# PNMT (Phenylethanolamine N-methyltransferase), Homo sapiens [P11086]

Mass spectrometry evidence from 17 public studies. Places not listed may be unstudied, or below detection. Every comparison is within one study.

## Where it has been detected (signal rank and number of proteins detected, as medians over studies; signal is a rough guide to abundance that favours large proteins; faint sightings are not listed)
- pheochromocytoma cells — no. 200 of 3600 (1 study)
- adrenal medulla — no. 410 of 2400 (1 study)
- mammary xenograft tumor (Homo sapiens with Mus musculus) — no. 1300 of 8100 (1 study)
- adrenal gland — no. 1200 of 6300 (3 studies, 190 to 4100)
- breast tumor — no. 3800 of 6700 (1 study)
- K562 cells — no. 3900 of 7000 (3 studies, 3200 to 4200)
- placenta barrier model — no. 4400 of 7000 (1 study)
- BT-474 cells — no. 4800 of 8000 (2 studies, 2800 to 6700)

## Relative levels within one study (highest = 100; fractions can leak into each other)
- HCC1419 cells 100, BT-20 cells 6, HCC38 cells 5, HCC1143 cells 5, down to MDA-MB-157 cells 4
- SUM185PE cells 100, MDA-MB-453 cells 8, HCC2157 cells 7, BT-549 cells 7, down to HCC1599 cells 6

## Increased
- 20 µM E2 vs untreated, in human BT474 breast cancer cells: 5.3x (n=4)
- TM9SF2 knockdown vs non-targeting shRNA control, in human H460 lung cancer cells: 3.1x (n=3)
- day 17 of differentiation vs day 0, in human induced pluripotent stem cells differentiated into keratinocytes in culture: 11x (n=5)

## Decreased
- passage 0 vs day 17 of differentiation, in human induced pluripotent stem cells differentiated into keratinocytes in culture: 3.7x (n=5)